## Trophoblast glycoprotein (TPBG) in Sus scrofa [F1RQM0]

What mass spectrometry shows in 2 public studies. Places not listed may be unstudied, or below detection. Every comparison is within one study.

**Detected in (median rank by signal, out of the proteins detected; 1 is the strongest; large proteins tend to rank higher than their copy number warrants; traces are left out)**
  IPEC-J2 cells  rank 1100 of 2000 (1 study)
  IPEC-J2 cells (Sus scrofa with Salmonella enterica)  rank 1200 of 2100 (1 study)
  anterior pituitary cells  rank 2400 of 6400 (1 study)